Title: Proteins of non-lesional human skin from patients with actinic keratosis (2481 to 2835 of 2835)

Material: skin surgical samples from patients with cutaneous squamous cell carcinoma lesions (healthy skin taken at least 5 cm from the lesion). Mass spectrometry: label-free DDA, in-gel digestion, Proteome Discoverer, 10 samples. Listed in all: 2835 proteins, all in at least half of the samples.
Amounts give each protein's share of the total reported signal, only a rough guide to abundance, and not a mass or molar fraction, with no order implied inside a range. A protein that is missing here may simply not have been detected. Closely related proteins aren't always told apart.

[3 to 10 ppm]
gene	protein_name
ATP5MF-PTCD1	ATP5MF-PTCD1 readthrough
BPNT2	Golgi-resident adenosine 3',5'-bisphosphate 3'-phosphatase
CAMK2G	Calcium/calmodulin-dependent protein kinase
COX20	Cytochrome c oxidase assembly protein COX20, mitochondrial
CPZ	Carboxypeptidase Z
CUL2	Cullin-2
ECI2	Enoyl-CoA delta isomerase 2, mitochondrial
ELP3	Elongator complex protein 3
EPB41L3	Band 4.1-like protein 3
FLAD1	FAD synthase
GMFG	Glia maturation factor gamma
GNPAT	Dihydroxyacetone phosphate acyltransferase
HECTD3	E3 ubiquitin-protein ligase HECTD3
HS1BP3	HCLS1-binding protein 3
KLC3	Kinesin light chain
KPNA2	Importin subunit alpha-1
KRT33A	Keratin, type I cuticular Ha3-I
MIOS	GATOR2 complex protein MIOS
MTOR	Serine/threonine-protein kinase mTOR
NCF1B	Putative neutrophil cytosol factor 1B
NUP107	Nuclear pore complex protein Nup107
P4HA1	Prolyl 4-hydroxylase subunit alpha-1
PES1	Pescadillo homolog
PPM1F	Protein phosphatase 1F
PPP2R1B	Serine/threonine-protein phosphatase 2A 65 kDa regulatory subunit A beta isoform
PRKACB	cAMP-dependent protein kinase
PTBP3	Polypyrimidine tract-binding protein 3
RANBP3	Ran-binding protein 3
RBP1	Retinol-binding protein 1
RNASE3	Eosinophil cationic protein
SAFB	Scaffold attachment factor B1
SLC27A1	Long-chain fatty acid transport protein 1
SLFN5	Schlafen family member 5
TMED2	Transmembrane emp24 domain-containing protein 2
TPBG	Trophoblast glycoprotein
USP47	Ubiquitin carboxyl-terminal hydrolase 47
VAV1	Proto-oncogene vav
VPS13C	Intermembrane lipid transfer protein VPS13C
VPS26B	Vacuolar protein sorting-associated protein 26B

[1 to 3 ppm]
gene	description
ABRAXAS2	BRISC complex subunit Abraxas 2
ACP7	Acid phosphatase type 7
ACTN3	Alpha-actinin-3
ADAM10	Disintegrin and metalloproteinase domain-containing protein 10
ADPRH	ADP-ribosylhydrolase ARH1
ALOX15	Polyunsaturated fatty acid lipoxygenase ALOX15
ANGPTL2	Angiopoietin-related protein 2
ANO10	Anoctamin-10
AP1M2	AP-1 complex subunit mu-2
ARFGAP1	ADP-ribosylation factor GTPase-activating protein 1
ARHGAP4	Rho GTPase-activating protein 4
ARHGAP45	Rho GTPase-activating protein 45
ARHGEF2	Guanine nucleotide exchange factor H1
ARSA	Arylsulfatase A
ARSF	Arylsulfatase F
ATP2B1	Plasma membrane calcium-transporting ATPase 1
ATP6V1B1	Vacuolar proton pump subunit B
ATXN10	Ataxin-10
AUP1	Lipid droplet-regulating VLDL assembly factor AUP1
AZU1	Azurocidin
B4GALT1	Beta-1,4-galactosyltransferase 1
BAG5	BAG family molecular chaperone regulator 5
BCAP29	B-cell receptor-associated protein
BTF3	Transcription factor BTF3
CA6	Carbonic anhydrase 6
CAB39L	Calcium-binding protein 39-like
CALHM2	Calcium homeostasis modulator protein 2
CAMP	Cathelicidin antimicrobial peptide
CASP7	Caspase-7
CDC42BPB	Serine/threonine-protein kinase MRCK beta
CDC73	Parafibromin
CFL2	Cofilin-2
CFP	Properdin
CHORDC1	Cysteine and histidine-rich domain-containing protein 1
CKMT2	Creatine kinase S-type, mitochondrial
CLIC6	Chloride intracellular channel protein 6
COMMD3	COMM domain-containing protein 3
COQ3	Ubiquinone biosynthesis O-methyltransferase, mitochondrial
CPN2	Carboxypeptidase N subunit 2
CPSF1	Cleavage and polyadenylation specificity factor subunit 1
CPT1A	Carnitine O-palmitoyltransferase 1, liver isoform
CROT	Peroxisomal carnitine O-octanoyltransferase
CSPG4	Chondroitin sulfate proteoglycan 4
CTBS	Di-N-acetylchitobiase
CUL4A	Cullin-4A
CUL4B	Cullin-4B
CYP4F2	Cytochrome P450 4F2
DDX39A	ATP-dependent RNA helicase DDX39A
DEK	Protein DEK
DFFA	DNA fragmentation factor subunit alpha
DGAT1	Diacylglycerol O-acyltransferase 1
DHX30	RNA helicase
DNAJB6	DnaJ homolog subfamily B member 6
DNAJC11	DnaJ homolog subfamily C member 11
DPEP1	Dipeptidase 1
DPP9	Dipeptidyl peptidase 9
DRG2	Developmentally-regulated GTP-binding protein 2
DYNLT1	Dynein light chain Tctex-type 1
DYSF	Dysferlin
ECE1	Endothelin-converting enzyme 1
EDC4	Enhancer of mRNA-decapping protein 4
EFEMP2	EGF-containing fibulin-like extracellular matrix protein 2
EFL1	Elongation factor-like GTPase 1
EHD3	EH domain-containing protein 3
EHHADH	Peroxisomal bifunctional enzyme
EIF2AK2	Interferon-induced, double-stranded RNA-activated protein kinase
ELMO1	Engulfment and cell motility protein 1
ENAH	Protein enabled homolog
ERAP2	Endoplasmic reticulum aminopeptidase 2
ERC1	ELKS/Rab6-interacting/CAST family member 1
EXOC7	Exocyst complex component 7
FAP	Prolyl endopeptidase FAP
FBN1	Fibrillin-1
FBXO7	F-box only protein 7
FGFBP1	Fibroblast growth factor-binding protein 1
FHL2	Four and a half LIM domains protein 2
FHL3	Four and a half LIM domains protein 3
FTO	Alpha-ketoglutarate-dependent dioxygenase FTO
GALC	Galactocerebrosidase
GALE	UDP-glucose 4-epimerase
GAPVD1	GTPase-activating protein and VPS9 domain-containing protein 1
GGCX	Vitamin K-dependent gamma-carboxylase
GGT6	Glutathione hydrolase 6
GLMN	Glomulin
GPAM	Glycerol-3-phosphate acyltransferase 1, mitochondrial
GPLD1	Phosphatidylinositol-glycan-specific phospholipase D
GPR89B	Golgi pH regulator B
GPT2	Alanine aminotransferase 2
GRWD1	Glutamate-rich WD repeat-containing protein 1
GSDMC	Gasdermin-C
HACD2	Very-long-chain (3R)-3-hydroxyacyl-CoA dehydratase 2
HAT1	Histone acetyltransferase type B catalytic subunit
HCLS1	Hematopoietic lineage cell-specific protein
HECTD1	E3 ubiquitin-protein ligase HECTD1
HLA-DPB1	HLA class II histocompatibility antigen, DP beta 1 chain
HMGCS2	Hydroxymethylglutaryl-CoA synthase, mitochondrial
HOOK1	Protein Hook homolog 1
HSPA12A	Heat shock 70 kDa protein 12A
HSPE1-MOB4	10 kDa heat shock protein, mitochondrial
HTT	Huntingtin
IAH1	Isoamyl acetate-hydrolyzing esterase 1 homolog
IFIT5	Interferon-induced protein with tetratricopeptide repeats 5
IGHV2-26	Immunoglobulin heavy variable 2-26
IGHV3-13	Immunoglobulin heavy variable 3-13
IGHV3-43	Immunoglobulin heavy variable 3-43
IGKV1-17	Immunoglobulin kappa variable 1-17
IGKV2-29	Immunoglobulin kappa variable 2-29
IGSF3	Immunoglobulin superfamily member 3
IL36RN	Interleukin-36 receptor antagonist protein
IMP3	U3 small nucleolar ribonucleoprotein protein IMP3
ITPR2	Inositol 1,4,5-trisphosphate-gated calcium channel ITPR2
KDM1A	Lysine-specific histone demethylase 1A
KLK14	Kallikrein M
KLK9	Kallikrein-9
KRAS	GTPase KRas
KRT35	Keratin, type I cuticular Ha5
LAD1	Ladinin-1
LAMB3	Laminin subunit beta-3
LAS1L	Ribosomal biogenesis protein LAS1L
LEMD3	Inner nuclear membrane protein Man1
LLGL1	Lethal(2) giant larvae protein homolog 1
LUC7L3	Luc7-like protein 3
MAB21L4	Protein mab-21-like 4
MAN2A1	Alpha-mannosidase 2
MAN2B1	Lysosomal alpha-mannosidase
MAP1S	Microtubule-associated protein 1S
MAVS	Mitochondrial antiviral-signaling protein
MBOAT2	Membrane-bound glycerophospholipid O-acyltransferase 2
MEAK7	MTOR-associated protein MEAK7
MECP2	Methyl-CpG-binding protein 2
MRPL49	Large ribosomal subunit protein mL49
MTHFD1L	Formyltetrahydrofolate synthetase
MX2	Interferon-induced GTP-binding protein Mx2
MYCBP2	RCR-type E3 ubiquitin transferase
MYO1E	Unconventional myosin-Ie
MYO1G	Unconventional myosin-Ig
MZB1	Marginal zone B- and B1-cell-specific protein
NBEAL2	Neurobeachin-like protein 2
NCKAP1L	Nck-associated protein 1-like
NECTIN4	Nectin-4
NHP2	Ribonucloprotein
NRBP1	Nuclear receptor-binding protein
NT5C3A	5'-nucleotidase
NUDCD2	NudC domain-containing protein 2
NUP188	Nucleoporin NUP188
NUP210	Nuclear pore membrane glycoprotein 210
NXF1	Nuclear RNA export factor 1
OCIAD2	OCIA domain-containing protein 2
OGA	Protein O-GlcNAcase
OSBPL2	Oxysterol-binding protein
OTUB2	Ubiquitin thioesterase OTUB2
OXSM	3-oxoacyl-[acyl-carrier-protein] synthase, mitochondrial
PACSIN3	Protein kinase C and casein kinase substrate in neurons protein 3
PAK1	Serine/threonine-protein kinase PAK 1
PANK4	4'-phosphopantetheine phosphatase
PDK1	[Pyruvate dehydrogenase (acetyl-transferring)] kinase isozyme 1, mitochondrial
PGLYRP1	Peptidoglycan recognition protein 1
PI3	Elafin
PI4KA	Phosphatidylinositol 4-kinase alpha
PIGR	Polymeric immunoglobulin receptor
PLOD1	Procollagen-lysine,2-oxoglutarate 5-dioxygenase 1
PLOD3	Multifunctional procollagen lysine hydroxylase and glycosyltransferase LH3
PNN	Pinin
POLDIP2	Polymerase delta-interacting protein 2
POLR1C	DNA-directed RNA polymerases I and III subunit RPAC1
PON3	Serum paraoxonase/lactonase 3
PPFIBP1	Liprin-beta-1
PPP1R21	Protein phosphatase 1 regulatory subunit 21
PPP2CB	Serine/threonine-protein phosphatase 2A catalytic subunit beta isoform
PPP5C	Serine/threonine-protein phosphatase
PRG2	Bone marrow proteoglycan
PRKCI	Protein kinase C iota type
PRKD2	Serine/threonine-protein kinase D2
PRX	Periaxin
PSEN1	Presenilin
PTDSS1	Phosphatidylserine synthase 1
RAB32	Ras-related protein Rab-32
RAB34	Ras-related GTP-binding protein RAB39
RAB4A	Ras-related protein Rab-4A
RAB4B	Ras-related protein Rab-4B
RAB6D	Ras-related protein Rab-6D
RABGAP1	Rab GTPase-activating protein 1
RABL6	Rab-like protein 6
RASAL1	RasGAP-activating-like protein 1
RHOB	Rho-related GTP-binding protein RhoB
RPS6KA1	Ribosomal protein S6 kinase alpha-1
RRM1	Ribonucleoside-diphosphate reductase large subunit
RTN1	Reticulon-1
RTN4	Reticulon
RUSF1	RUS family member 1
SAFB2	Scaffold attachment factor B2
SCO2	Protein SCO2 homolog, mitochondrial
SCYL1	N-terminal kinase-like protein
SEC23IP	SEC23-interacting protein
SEC24A	Protein transport protein Sec24A
SEH1L	Nucleoporin SEH1
SELENOI	Ethanolaminephosphotransferase 1
SEPTIN6	Septin-6
SERPINA5	Plasma serine protease inhibitor
SF1	Splicing factor 1
SLC12A6	Solute carrier family 12 member 6
SLC12A9	Solute carrier family 12 member 9
SLC16A7	Monocarboxylate transporter 2
SLC25A17	Peroxisomal membrane protein PMP34
SLC27A3	Solute carrier family 27 (Fatty acid transporter), member 3, isoform CRA_d
SLC35B2	Adenosine 3'-phospho 5'-phosphosulfate transporter 1
SMPD4	Sphingomyelin phosphodiesterase 4
SMTN	Smoothelin
SPART	Spartin
SPRR1A	Cornifin-A
STAG2	Cohesin subunit SA-2
STAT5A	Signal transducer and activator of transcription
STRN	Striatin
SUSD2	Sushi domain-containing protein 2
TBL1XR1	F-box-like/WD repeat-containing protein TBL1XR1
TEX10	Testis-expressed protein 10
THOC6	THO complex subunit 6
TM9SF2	Transmembrane 9 superfamily member 2
TMEM214	Transmembrane protein 214
TMOD1	Tropomodulin-1
TMTC3	Protein O-mannosyl-transferase TMTC3
TP53BP1	TP53-binding protein 1
TPPP3	Tubulin polymerization-promoting protein family member 3
TRIP12	E3 ubiquitin-protein ligase TRIP12
TRMT10C	tRNA methyltransferase 10 homolog C
TUBGCP2	Gamma-tubulin complex component 2
TXLNA	Alpha-taxilin
UBA7	Ubiquitin-like modifier-activating enzyme 7
UBE2G1	Ubiquitin-conjugating enzyme E2 G1
UBQLN2	Ubiquilin-2
UBXN1	UBX domain-containing protein 1
VAMP3	Vesicle-associated membrane protein 3
VPS25	ESCRT-II complex subunit VPS25
VPS28	Vacuolar protein sorting-associated protein 28 homolog
VPS39	Vam6/Vps39-like protein
VPS53	Vacuolar protein sorting-associated protein 53 homolog
VWA1	von Willebrand factor A domain-containing protein 1
WASHC4	WASH complex subunit 4
WDFY4	WD repeat- and FYVE domain-containing protein 4
WDR11	WD repeat-containing protein 11
WFS1	Wolframin
ZC3HAV1	Zinc finger CCCH-type antiviral protein 1
ZMYM4	Zinc finger MYM-type protein 4

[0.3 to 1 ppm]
gene	protein_name
ABHD6	Monoacylglycerol lipase ABHD6
ACAD10	Acyl-CoA dehydrogenase family member 10
ACTN1	Alpha-actinin-1
ALPL	Alkaline phosphatase, tissue-nonspecific isozyme
ANKRD44	Serine/threonine-protein phosphatase 6 regulatory ankyrin repeat subunit B
ARL2	ADP-ribosylation factor-like protein 2
BPI	Bactericidal permeability-increasing protein
BST1	ADP-ribosyl cyclase/cyclic ADP-ribose hydrolase 2
CA12	Carbonic anhydrase
CEACAM1	Cell adhesion molecule CEACAM1
CPNE2	Copine-2
DAGLB	Diacylglycerol lipase-beta
DMXL1	DmX-like protein 1
DNM1	Dynamin-1
DOCK10	Dedicator of cytokinesis protein 10
ECSIT	Evolutionarily conserved signaling intermediate in Toll pathway, mitochondrial
ELMO2	Engulfment and cell motility protein 2
ERCC2	General transcription and DNA repair factor IIH helicase subunit XPD
FAM83C	Protein FAM83C
FASTKD2	FAST kinase domain-containing protein 2, mitochondrial
G3BP2	Ras GTPase-activating protein-binding protein 2
GALNT3	Polypeptide N-acetylgalactosaminyltransferase 3
GJB2	Gap junction beta-2 protein
GMIP	GEM-interacting protein
GNPDA2	Glucosamine-6-phosphate deaminase 2
GSDME	Gasdermin-E
GTF3C5	General transcription factor 3C polypeptide 5
HMBS	Hydroxymethylbilane synthase
IGHV1-69	Immunoglobulin heavy variable 1-69
IGKV1-9	Immunoglobulin kappa variable 1-9
IL4I1	L-amino-acid oxidase
KLK13	Kallikrein-13
KPRP	Keratinocyte proline-rich protein
LACTB	Serine beta-lactamase-like protein LACTB, mitochondrial
LRRC15	Leucine-rich repeat-containing protein 15
LRRC8A	Volume-regulated anion channel subunit LRRC8A
MED23	Mediator of RNA polymerase II transcription subunit 23
MSH6	DNA mismatch repair protein Msh6
MYO1F	Unconventional myosin-If
P4HA2	Prolyl 4-hydroxylase subunit alpha-2
PAFAH2	Platelet-activating factor acetylhydrolase 2, cytoplasmic
PARP9	Protein mono-ADP-ribosyltransferase PARP9
PI4K2A	Phosphatidylinositol 4-kinase type 2-alpha
PPP3CB	Serine/threonine-protein phosphatase
PRP4K	Serine/threonine-protein kinase PRP4 homolog
PWP2	Periodic tryptophan protein 2 homolog
PXDN	Peroxidasin homolog
PYGM	Glycogen phosphorylase, muscle form
RAB27A	Ras-related protein Rab-27A
RNF170	E3 ubiquitin-protein ligase RNF170
SLC16A3	Monocarboxylate transporter 4
SMAD2	Mothers against decapentaplegic homolog 2
SMAD3	Mothers against decapentaplegic homolog 3
SRSF4	Serine/arginine-rich-splicing factor 4
STON2	Stonin-2
STX8	Syntaxin-8
SUPT5H	Transcription elongation factor SPT5
SVIL	Supervillin
TAP2	Antigen peptide transporter 2
TNC	Tenascin
TNPO3	Transportin-3
TOP2A	DNA topoisomerase 2-alpha
TP63	Tumor protein 63
TUBB3	Tubulin beta-3 chain
XDH	Xanthine dehydrogenase/oxidase

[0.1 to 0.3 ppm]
gene	protein_name
CYFIP2	Cytoplasmic FMR1-interacting protein 2
DOCK6	Dedicator of cytokinesis protein 6
NCAPG	Condensin complex subunit 3
SAMD9	Sterile alpha motif domain-containing protein 9
SLC25A40	Mitochondrial glutathione transporter SLC25A40
SSC5D	Soluble scavenger receptor cysteine-rich domain-containing protein SSC5D
VAV2	Guanine nucleotide exchange factor VAV2

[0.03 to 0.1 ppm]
gene	description
PARP14	Protein mono-ADP-ribosyltransferase PARP14